Title: Proteome of human iPSC-derived brainstem organoids [1-429 of 3006]

Brainstem organoids were grown from human induced pluripotent stem cells in suspension on an orbital shaker. The cells were first neurally induced with dual SMAD inhibition (dorsomorphin and SB431542), then expanded with FGF2 and EGF and matured with neurotrophic factors. Such organoids are reported to contain midbrain and hindbrain progenitors, several neuronal types and neural crest-derived cells including melanocytes.

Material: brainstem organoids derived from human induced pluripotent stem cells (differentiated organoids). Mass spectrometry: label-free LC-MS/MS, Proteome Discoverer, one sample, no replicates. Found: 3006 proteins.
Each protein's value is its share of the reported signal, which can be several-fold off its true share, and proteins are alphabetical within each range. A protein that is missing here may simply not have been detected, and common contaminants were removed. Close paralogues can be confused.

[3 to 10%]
gene	protein id	protein
ACTG1	P63261	Actin, cytoplasmic 2
H2AC18	Q6FI13	Histone H2A type 2-A
H2BC12	O60814	Histone H2B type 1-K
H3C1	P68431	Histone H3.1
H4C1	P62805	Histone H4

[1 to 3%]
symbol	protein id	protein
EEF1A1	P68104	Elongation factor 1-alpha 1
GAPDH	P04406	Glyceraldehyde-3-phosphate dehydrogenase
H1-4	P10412	Histone H1.4
HSP90AB1	P08238	Heat shock protein HSP 90-beta
HSPA5	P11021	Endoplasmic reticulum chaperone BiP
HSPA8	P11142	Heat shock cognate 71 kDa protein
HSPD1	P10809	60 kDa heat shock protein, mitochondrial
PKM	P14618	Pyruvate kinase PKM
TUBA1A	Q71U36	Tubulin alpha-1A chain
TUBB	P07437	Tubulin beta chain
VIM	P08670	Vimentin

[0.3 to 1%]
gene	accession	name
ALDOA	P04075	Fructose-bisphosphate aldolase A
ATP5F1A	P25705	ATP synthase F(1) complex subunit alpha, mitochondrial
ATP5F1B	P06576	ATP synthase F(1) complex subunit beta, mitochondrial
DPYSL2	Q16555	Dihydropyrimidinase-related protein 2
EEF2	P13639	Elongation factor 2
ENO1	P06733	Alpha-enolase
GANAB	Q14697	Neutral alpha-glucosidase AB
GSTP1	P09211	Glutathione S-transferase P
H1-5	P16401	Histone H1.5
H2AC4	P04908	Histone H2A type 1-B/E
HNRNPA2B1	P22626	Heterogeneous nuclear ribonucleoproteins A2/B1
HNRNPC	P07910	Heterogeneous nuclear ribonucleoproteins C1/C2
HNRNPM	P52272	Heterogeneous nuclear ribonucleoprotein M
HNRNPU	Q00839	Heterogeneous nuclear ribonucleoprotein U
HSP90AA1	P07900	Heat shock protein HSP 90-alpha
HSP90B1	P14625	Endoplasmin
HSPE1	P61604	10 kDa heat shock protein, mitochondrial
LDHB	P07195	L-lactate dehydrogenase B chain
NPM1	P06748	Nucleophosmin
PDIA3	P30101	Protein disulfide-isomerase A3
PGK1	P00558	Phosphoglycerate kinase 1
PPIA	P62937	Peptidyl-prolyl cis-trans isomerase A
PRDX1	Q06830	Peroxiredoxin-1
SERPINH1	P50454	Serpin H1
TPI1	P60174	Triosephosphate isomerase

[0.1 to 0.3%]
gene name	accession	protein name
ACTA1	P68133	Actin, alpha skeletal muscle
ACTN4	O43707	Alpha-actinin-4
ALDH7A1	P49419	Alpha-aminoadipic semialdehyde dehydrogenase
ANXA5	P08758	Annexin A5
ANXA6	P08133	Annexin A6
CA2	P00918	Carbonic anhydrase 2
CALR	P27797	Calreticulin
CCT2	P78371	T-complex protein 1 subunit beta
CCT3	P49368	T-complex protein 1 subunit gamma
CCT5	P48643	T-complex protein 1 subunit epsilon
CCT6A	P40227	T-complex protein 1 subunit zeta
CCT7	Q99832	T-complex protein 1 subunit eta
CCT8	P50990	T-complex protein 1 subunit theta
CFL1	P23528	Cofilin-1
CKAP4	Q07065	Cytoskeleton-associated protein 4
CKB	P12277	Creatine kinase B-type
CLTC	Q00610	Clathrin heavy chain 1
CLU	P10909	Clusterin
CRABP1	P29762	Cellular retinoic acid-binding protein 1
CRABP2	P29373	Cellular retinoic acid-binding protein 2
DDX17	Q92841	Probable ATP-dependent RNA helicase DDX17
DDX39B	Q13838	Spliceosome RNA helicase DDX39B
DHX9	Q08211	ATP-dependent RNA helicase A
DPYSL3	Q14195	Dihydropyrimidinase-related protein 3
DYNC1H1	Q14204	Cytoplasmic dynein 1 heavy chain 1
EEF1D	P29692	Elongation factor 1-delta
EIF4A1	P60842	Eukaryotic initiation factor 4A-I
FASN	P49327	Fatty acid synthase
FLNA	P21333	Filamin-A
FLNB	O75369	Filamin-B
FSCN1	Q16658	Fascin
GDI1	P31150	Rab GDP dissociation inhibitor alpha
GOT2	P00505	Aspartate aminotransferase, mitochondrial
H2AZ1	P0C0S5	Histone H2A.Z
H2BC3	P33778	Histone H2B type 1-B
HMGB1	P09429	High mobility group protein B1
HNRNPA1	P09651	Heterogeneous nuclear ribonucleoprotein A1
HNRNPD	Q14103	Heterogeneous nuclear ribonucleoprotein D0
HNRNPH1	P31943	Heterogeneous nuclear ribonucleoprotein H
HNRNPK	P61978	Heterogeneous nuclear ribonucleoprotein K
HNRNPL	P14866	Heterogeneous nuclear ribonucleoprotein L
HNRNPR	O43390	Heterogeneous nuclear ribonucleoprotein R
HSPA1A	P0DMV8	Heat shock 70 kDa protein 1A
HSPA9	P38646	Stress-70 protein, mitochondrial
HYOU1	Q9Y4L1	Hypoxia up-regulated protein 1
IGF2BP1	Q9NZI8	Insulin-like growth factor 2 mRNA-binding protein 1
ILF3	Q12906	Interleukin enhancer-binding factor 3
KHSRP	Q92945	Far upstream element-binding protein 2
LMNB1	P20700	Lamin-B1
MACROH2A1	O75367	Core histone macro-H2A.1
MAP1B	P46821	Microtubule-associated protein 1B
MATR3	P43243	Matrin-3
MDH2	P40926	Malate dehydrogenase, mitochondrial
MIF	P14174	Macrophage migration inhibitory factor
MSN	P26038	Moesin
MYH10	P35580	Myosin-10
MYH9	P35579	Myosin-9
MYL6	P60660	Myosin light polypeptide 6
NASP	P49321	Nuclear autoantigenic sperm protein
NCL	P19338	Nucleolin
NONO	Q15233	Non-POU domain-containing octamer-binding protein
P4HB	P07237	Protein disulfide-isomerase
PCBP1	Q15365	Poly(rC)-binding protein 1
PDIA4	P13667	Protein disulfide-isomerase A4
PDIA6	Q15084	Protein disulfide-isomerase A6
PEBP1	P30086	Phosphatidylethanolamine-binding protein 1
PFN1	P07737	Profilin-1
PGAM1	P18669	Phosphoglycerate mutase 1
PHB1	P35232	Prohibitin 1
PHB2	Q99623	Prohibitin-2
PHGDH	O43175	D-3-phosphoglycerate dehydrogenase
PPIB	P23284	Peptidyl-prolyl cis-trans isomerase B
PRDX2	P32119	Peroxiredoxin-2
PRDX3	P30048	Thioredoxin-dependent peroxide reductase, mitochondrial
PRKCSH	P14314	Glucosidase 2 subunit beta
PRKDC	P78527	DNA-dependent protein kinase catalytic subunit
RAN	P62826	GTP-binding nuclear protein Ran
RBMX	P38159	RNA-binding motif protein, X chromosome
RPL13	P26373	Large ribosomal subunit protein eL13
RPL3	P39023	Large ribosomal subunit protein uL3
RPL4	P36578	Large ribosomal subunit protein uL4
RPL5	P46777	Large ribosomal subunit protein uL18
RPL6	Q02878	Large ribosomal subunit protein eL6
RPL7	P18124	Large ribosomal subunit protein uL30
RPL7A	P62424	Large ribosomal subunit protein eL8
RPL8	P62917	Large ribosomal subunit protein uL2
RPS11	P62280	Small ribosomal subunit protein uS17
RPS14	P62263	Small ribosomal subunit protein uS11
RPS2	P15880	Small ribosomal subunit protein uS5
RPS3A	P61247	Small ribosomal subunit protein eS1
RPS4X	P62701	Small ribosomal subunit protein eS4, X isoform
RPS7	P62081	Small ribosomal subunit protein eS7
RPSA	P08865	Small ribosomal subunit protein uS2
RUVBL2	Q9Y230	RuvB-like 2
SFPQ	P23246	Splicing factor, proline- and glutamine-rich
SPTAN1	Q13813	Spectrin alpha chain, non-erythrocytic 1
SRSF1	Q07955	Serine/arginine-rich splicing factor 1
SRSF3	P84103	Serine/arginine-rich splicing factor 3
ST13	P50502	Hsc70-interacting protein
STIP1	P31948	Stress-induced-phosphoprotein 1
STMN1	P16949	Stathmin
TCP1	P17987	T-complex protein 1 subunit alpha
TKT	P29401	Transketolase
TPM4	P67936	Tropomyosin alpha-4 chain
TPPP3	Q9BW30	Tubulin polymerization-promoting protein family member 3
TRIM28	Q13263	Transcription intermediary factor 1-beta
TUBB2A	Q13885	Tubulin beta-2A chain
TUBB3	Q13509	Tubulin beta-3 chain
TUBB4B	P68371	Tubulin beta-4B chain
UBA1	P22314	Ubiquitin-like modifier-activating enzyme 1
UCHL1	P09936	Ubiquitin carboxyl-terminal hydrolase isozyme L1
VCP	P55072	Transitional endoplasmic reticulum ATPase
VDAC1	P21796	Non-selective voltage-gated ion channel VDAC1
VDAC2	P45880	Non-selective voltage-gated ion channel VDAC2
XRCC5	P13010	X-ray repair cross-complementing protein 5
XRCC6	P12956	X-ray repair cross-complementing protein 6
YWHAE	P62258	14-3-3 protein epsilon
YWHAQ	P27348	14-3-3 protein theta
YWHAZ	P63104	14-3-3 protein zeta/delta

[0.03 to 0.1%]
symbol	accession	protein
ACLY	P53396	ATP-citrate synthase
ACO2	Q99798	Aconitate hydratase, mitochondrial
ACTBL2	Q562R1	Beta-actin-like protein 2
ACTL6A	O96019	Actin-like protein 6A
ACTN1	P12814	Alpha-actinin-1
ADH5	P11766	Alcohol dehydrogenase class-3
AHCY	P23526	Adenosylhomocysteinase
AKR1A1	P14550	Aldo-keto reductase family 1 member A1
ALDH18A1	P54886	Delta-1-pyrroline-5-carboxylate synthase
ANP32A	P39687	Acidic leucine-rich nuclear phosphoprotein 32 family member A
ANXA2	P07355	Annexin A2
APOE	P02649	Apolipoprotein E
ATIC	P31939	Bifunctional purine biosynthesis protein ATIC
ATP1A1	P05023	Sodium/potassium-transporting ATPase subunit alpha-1
ATP5F1C	P36542	ATP synthase F(1) complex subunit gamma, mitochondrial
ATP5PD	O75947	ATP synthase peripheral stalk subunit d, mitochondrial
ATP5PO	P48047	ATP synthase peripheral stalk subunit OSCP, mitochondrial
ATP6V1A	P38606	V-type proton ATPase catalytic subunit A
ATP6V1B2	P21281	V-type proton ATPase subunit B, brain isoform
BANF1	O75531	Barrier-to-autointegration factor
CACYBP	Q9HB71	Calcyclin-binding protein
CALM2	P0DP24	Calmodulin-2
CANX	P27824	Calnexin
CAP1	Q01518	Adenylyl cyclase-associated protein 1
CAPZA1	P52907	F-actin-capping protein subunit alpha-1
CAPZB	P47756	F-actin-capping protein subunit beta
CCAR2	Q8N163	Cell cycle and apoptosis regulator protein 2
CCT4	P50991	T-complex protein 1 subunit delta
CHD4	Q14839	Chromodomain-helicase-DNA-binding protein 4
CLIC1	O00299	Chloride intracellular channel protein 1
COL18A1	P39060	Collagen alpha-1(XVIII) chain
COPA	P53621	Coatomer subunit alpha
CORO1C	Q9ULV4	Coronin-1C
COX5A	P20674	Cytochrome c oxidase subunit 5A, mitochondrial
COX5B	P10606	Cytochrome c oxidase subunit 5B, mitochondrial
CRMP1	Q14194	Dihydropyrimidinase-related protein 1
CTSB	P07858	Cathepsin B
CTSC	P53634	Dipeptidyl peptidase 1
CTSD	P07339	Cathepsin D
DARS1	P14868	Aspartate--tRNA ligase, cytoplasmic
DDAH2	O95865	Putative hydrolase DDAH2
DDX1	Q92499	ATP-dependent RNA helicase DDX1
DDX5	P17844	Probable ATP-dependent RNA helicase DDX5
DHX15	O43143	ATP-dependent RNA helicase DHX15
DLD	P09622	Dihydrolipoyl dehydrogenase, mitochondrial
DPYSL4	O14531	Dihydropyrimidinase-related protein 4
DPYSL5	Q9BPU6	Dihydropyrimidinase-related protein 5
ECH1	Q13011	Delta(3,5)-Delta(2,4)-dienoyl-CoA isomerase, mitochondrial
EEF1G	P26641	Elongation factor 1-gamma
EIF3A	Q14152	Eukaryotic translation initiation factor 3 subunit A
EIF5A	P63241	Eukaryotic translation initiation factor 5A-1
ELAVL1	Q15717	ELAV-like protein 1
ENO2	P09104	Gamma-enolase
EPRS1	P07814	Bifunctional glutamate/proline--tRNA ligase
ERP29	P30040	Endoplasmic reticulum resident protein 29
ESD	P10768	S-formylglutathione hydrolase
FBL	P22087	rRNA 2'-O-methyltransferase fibrillarin
FH	P07954	Fumarate hydratase, mitochondrial
FKBP3	Q00688	Peptidyl-prolyl cis-trans isomerase FKBP3
FKBP4	Q02790	Peptidyl-prolyl cis-trans isomerase FKBP4
FUBP1	Q96AE4	Far upstream element-binding protein 1
FUS	P35637	RNA-binding protein FUS
G3BP1	Q13283	Ras GTPase-activating protein-binding protein 1
GAA	P10253	Lysosomal alpha-glucosidase
GART	P22102	Trifunctional purine biosynthetic protein adenosine-3
GDI2	P50395	Rab GDP dissociation inhibitor beta
GLO1	Q04760	Lactoylglutathione lyase
GLUD1	P00367	Glutamate dehydrogenase 1, mitochondrial
GNB1	P62873	Guanine nucleotide-binding protein G(I)/G(S)/G(T) subunit beta-1
GPI	P06744	Glucose-6-phosphate isomerase
GSN	P06396	Gelsolin
GTF2I	P78347	General transcription factor II-I
H1-10	Q92522	Histone H1.10
H2AX	P16104	Histone H2AX
H2BC14	Q99879	Histone H2B type 1-M
HADHA	P40939	Trifunctional enzyme subunit alpha, mitochondrial
HINT1	P49773	Adenosine 5'-monophosphoramidase HINT1
HK1	P19367	Hexokinase-1
HMGA1	P17096	High mobility group protein HMG-I/HMG-Y
HMGA2	P52926	High mobility group protein HMGI-C
HMGB2	P26583	High mobility group protein B2
HMGN2	P05204	Non-histone chromosomal protein HMG-17
HNRNPA0	Q13151	Heterogeneous nuclear ribonucleoprotein A0
HNRNPA3	P51991	Heterogeneous nuclear ribonucleoprotein A3
HNRNPDL	O14979	Heterogeneous nuclear ribonucleoprotein D-like
HNRNPF	P52597	Heterogeneous nuclear ribonucleoprotein F
HNRNPH3	P31942	Heterogeneous nuclear ribonucleoprotein H3
HNRNPUL2	Q1KMD3	Heterogeneous nuclear ribonucleoprotein U-like protein 2
HP1BP3	Q5SSJ5	Heterochromatin protein 1-binding protein 3
HSD17B4	P51659	Peroxisomal multifunctional enzyme type 2
HSPA4	P34932	Heat shock 70 kDa protein 4
HSPB1	P04792	Heat shock protein beta-1
HSPG2	P98160	Basement membrane-specific heparan sulfate proteoglycan core protein
HSPH1	Q92598	Heat shock protein 105 kDa
IDH1	O75874	Isocitrate dehydrogenase [NADP] cytoplasmic
IDH2	P48735	Isocitrate dehydrogenase [NADP], mitochondrial
IGF2BP2	Q9Y6M1	Insulin-like growth factor 2 mRNA-binding protein 2
IGF2BP3	O00425	Insulin-like growth factor 2 mRNA-binding protein 3
IGFBP5	P24593	Insulin-like growth factor-binding protein 5
ILF2	Q12905	Interleukin enhancer-binding factor 2
IMMT	Q16891	MICOS complex subunit MIC60
IMPDH2	P12268	Inosine-5'-monophosphate dehydrogenase 2
INA	Q16352	Alpha-internexin
ISYNA1	Q9NPH2	Inositol-3-phosphate synthase 1
ITGB1	P05556	Integrin beta-1
KHDRBS1	Q07666	KH domain-containing, RNA-binding, signal transduction-associated protein 1
KIF5B	P33176	Kinesin-1 heavy chain
KPNB1	Q14974	Importin subunit beta-1
KRT8	P05787	Keratin, type II cytoskeletal 8
LMNB2	Q03252	Lamin-B2
LRPPRC	P42704	Leucine-rich PPR motif-containing protein, mitochondrial
MACROH2A2	Q9P0M6	Core histone macro-H2A.2
MAP4K4	O95819	Mitogen-activated protein kinase kinase kinase kinase 4
MAPRE1	Q15691	Microtubule-associated protein RP/EB family member 1
MDH1	P40925	Malate dehydrogenase, cytoplasmic
MDK	P21741	Midkine
MTHFD1	P11586	C-1-tetrahydrofolate synthase, cytoplasmic
NAP1L1	P55209	Nucleosome assembly protein 1-like 1
NEFL	P07196	Neurofilament light polypeptide
NEFM	P07197	Neurofilament medium polypeptide
NES	P48681	Nestin
NIPSNAP1	Q9BPW8	Protein NipSnap homolog 1
NME2	P22392	Nucleoside diphosphate kinase B
NPEPPS	P55786	Puromycin-sensitive aminopeptidase
NUDC	Q9Y266	Nuclear migration protein nudC
NUMA1	Q14980	Nuclear mitotic apparatus protein 1
NUTF2	P61970	Nuclear transport factor 2
P4HA1	P13674	Prolyl 4-hydroxylase subunit alpha-1
PA2G4	Q9UQ80	Proliferation-associated protein 2G4
PABPC1	P11940	Polyadenylate-binding protein 1
PAFAH1B3	Q15102	Platelet-activating factor acetylhydrolase IB subunit alpha1
PAICS	P22234	Bifunctional phosphoribosylaminoimidazole carboxylase/phosphoribosylaminoimidazole succinocarboxamide synthetase
PARK7	Q99497	Parkinson disease protein 7
PARP1	P09874	Poly [ADP-ribose] polymerase 1
PCBP2	Q15366	Poly(rC)-binding protein 2
PCNA	P12004	Proliferating cell nuclear antigen
PFN2	P35080	Profilin-2
PGD	P52209	6-phosphogluconate dehydrogenase, decarboxylating
PGLS	O95336	6-phosphogluconolactonase
PGRMC1	O00264	Membrane-associated progesterone receptor component 1
PLD3	Q8IV08	5'-3' exonuclease PLD3
POSTN	Q15063	Periostin
POTEKP	Q9BYX7	Putative beta-actin-like protein 3
PPP2R1A	P30153	Serine/threonine-protein phosphatase 2A 65 kDa regulatory subunit A alpha isoform
PRDX4	Q13162	Peroxiredoxin-4
PRDX6	P30041	Peroxiredoxin-6
PRKAR1A	P10644	cAMP-dependent protein kinase type I-alpha regulatory subunit
PRPF19	Q9UMS4	Pre-mRNA-processing factor 19
PRPS1	P60891	Ribose-phosphate pyrophosphokinase 1
PSAT1	Q9Y617	Phosphoserine aminotransferase
PSIP1	O75475	PC4 and SFRS1-interacting protein
PSMA1	P25786	Proteasome subunit alpha type-1
PSMA3	P25788	Proteasome subunit alpha type-3
PSMA5	P28066	Proteasome subunit alpha type-5
PSMA6	P60900	Proteasome subunit alpha type-6
PSMB6	P28072	Proteasome subunit beta type-6
PSMC1	P62191	26S proteasome regulatory subunit 4
PSMC2	P35998	26S proteasome regulatory subunit 7
PSMC3	P17980	26S proteasome regulatory subunit 6A
PSMC4	P43686	26S proteasome regulatory subunit 6B
PSMD11	O00231	26S proteasome non-ATPase regulatory subunit 11
PSMD2	Q13200	26S proteasome non-ATPase regulatory subunit 2
PSMD7	P51665	26S proteasome non-ATPase regulatory subunit 7
PTBP1	P26599	Polypyrimidine tract-binding protein 1
QPRT	Q15274	Nicotinate-nucleotide pyrophosphorylase [carboxylating]
RAB11B	Q15907	Ras-related protein Rab-11B
RAB1A	P62820	Ras-related protein Rab-1A
RAC1	P63000	Ras-related C3 botulinum toxin substrate 1
RACK1	P63244	Small ribosomal subunit protein RACK1
RALY	Q9UKM9	RNA-binding protein Raly
RANBP1	P43487	Ran-specific GTPase-activating protein
RBM14	Q96PK6	RNA-binding protein 14
RBP1	P09455	Retinol-binding protein 1
RCC2	Q9P258	Protein RCC2
RCN1	Q15293	Reticulocalbin-1
RHOA	P61586	Transforming protein RhoA
RPL10	P27635	Large ribosomal subunit protein uL16
RPL10A	P62906	Large ribosomal subunit protein uL1
RPL11	P62913	Large ribosomal subunit protein uL5
RPL12	P30050	Large ribosomal subunit protein uL11
RPL13A	P40429	Large ribosomal subunit protein uL13
RPL14	P50914	Large ribosomal subunit protein eL14
RPL15	P61313	Large ribosomal subunit protein eL15
RPL17	P18621	Large ribosomal subunit protein uL22
RPL18	Q07020	Large ribosomal subunit protein eL18
RPL18A	Q02543	Large ribosomal subunit protein eL20
RPL19	P84098	Large ribosomal subunit protein eL19
RPL21	P46778	Large ribosomal subunit protein eL21
RPL22	P35268	Large ribosomal subunit protein eL22
RPL23	P62829	Large ribosomal subunit protein uL14
RPL23A	P62750	Large ribosomal subunit protein uL23
RPL24	P83731	Large ribosomal subunit protein eL24
RPL26	P61254	Large ribosomal subunit protein uL24
RPL27	P61353	Large ribosomal subunit protein eL27
RPL27A	P46776	Large ribosomal subunit protein uL15
RPL29	P47914	Large ribosomal subunit protein eL29
RPL30	P62888	Large ribosomal subunit protein eL30
RPL31	P62899	Large ribosomal subunit protein eL31
RPL32	P62910	Large ribosomal subunit protein eL32
RPL35	P42766	Large ribosomal subunit protein uL29
RPL38	P63173	Large ribosomal subunit protein eL38
RPLP0	P05388	Large ribosomal subunit protein uL10
RPLP1	P05386	Large ribosomal subunit protein P1
RPLP2	P05387	Large ribosomal subunit protein P2
RPN1	P04843	Dolichyl-diphosphooligosaccharide--protein glycosyltransferase subunit 1
RPN2	P04844	Dolichyl-diphosphooligosaccharide--protein glycosyltransferase subunit 2
RPS10	P46783	Small ribosomal subunit protein eS10
RPS12	P25398	Small ribosomal subunit protein eS12
RPS13	P62277	Small ribosomal subunit protein uS15
RPS15A	P62244	Small ribosomal subunit protein uS8
RPS16	P62249	Small ribosomal subunit protein uS9
RPS17	P08708	Small ribosomal subunit protein eS17
RPS18	P62269	Small ribosomal subunit protein uS13
RPS19	P39019	Small ribosomal subunit protein eS19
RPS20	P60866	Small ribosomal subunit protein uS10
RPS23	P62266	Small ribosomal subunit protein uS12
RPS25	P62851	Small ribosomal subunit protein eS25
RPS27A	P62979	Ubiquitin-ribosomal protein eS31 fusion protein
RPS3	P23396	Small ribosomal subunit protein uS3
RPS5	P46782	Small ribosomal subunit protein uS7
RPS6	P62753	Small ribosomal subunit protein eS6
RPS8	P62241	Small ribosomal subunit protein eS8
RPS9	P46781	Small ribosomal subunit protein uS4
RUVBL1	Q9Y265	RuvB-like 1
SEPTIN11	Q9NVA2	Septin-11
SEPTIN2	Q15019	Septin-2
SEPTIN7	Q16181	Septin-7
SEPTIN9	Q9UHD8	Septin-9
SET	Q01105	Protein SET
SF3B2	Q13435	Splicing factor 3B subunit 2
SF3B3	Q15393	Splicing factor 3B subunit 3
SFXN1	Q9H9B4	Sideroflexin-1
SHMT2	P34897	Serine hydroxymethyltransferase, mitochondrial
SLC25A3	Q00325	Solute carrier family 25 member 3
SLC25A5	P05141	ADP/ATP translocase 2
SLC3A2	P08195	Amino acid transporter heavy chain SLC3A2
SND1	Q7KZF4	Staphylococcal nuclease domain-containing protein 1
SNRNP200	O75643	U5 small nuclear ribonucleoprotein 200 kDa helicase
SNRPB	P14678	Small nuclear ribonucleoprotein-associated proteins B and B'
SNRPD3	P62318	Small nuclear ribonucleoprotein Sm D3
SOD1	P00441	Superoxide dismutase [Cu-Zn]
SPTBN1	Q01082	Spectrin beta chain, non-erythrocytic 1
SRP14	P37108	Signal recognition particle 14 kDa protein
SRP9	P49458	Signal recognition particle 9 kDa protein
SRSF2	Q01130	Serine/arginine-rich splicing factor 2
SRSF4	Q08170	Serine/arginine-rich splicing factor 4
SRSF7	Q16629	Serine/arginine-rich splicing factor 7
SSB	P05455	Lupus La protein
STOML2	Q9UJZ1	Stomatin-like protein 2, mitochondrial
TAGLN2	P37802	Transgelin-2
TALDO1	P37837	Transaldolase
TBCA	O75347	Tubulin-specific chaperone A
TLN1	Q9Y490	Talin-1
TOP1	P11387	DNA topoisomerase 1
TPBG	Q13641	Trophoblast glycoprotein
TRA2B	P62995	Transformer-2 protein homolog beta
TUBA4A	P68366	Tubulin alpha-4A chain
TUBB2B	Q9BVA1	Tubulin beta-2B chain
TUFM	P49411	Elongation factor Tu, mitochondrial
TXNDC5	Q8NBS9	Thioredoxin domain-containing protein 5
UBA2	Q9UBT2	SUMO-activating enzyme subunit 2
UQCRC1	P31930	Cytochrome b-c1 complex subunit 1, mitochondrial
UQCRC2	P22695	Cytochrome b-c1 complex subunit 2, mitochondrial
VAT1	Q99536	Synaptic vesicle membrane protein VAT-1 homolog
VCAN	P13611	Versican core protein
VCL	P18206	Vinculin
WDR1	O75083	WD repeat-containing protein 1
YBX1	P67809	Y-box-binding protein 1
YWHAG	P61981	14-3-3 protein gamma

Besides histones, actin and chaperones, the most abundant proteins include vimentin, tubulins, DPYSL2 and non-muscle myosin MYH10. These are characteristic of neural progenitors and young neurons. Glycolytic enzymes such as PKM, TPI1, PGK1 and LDHB are also prominent.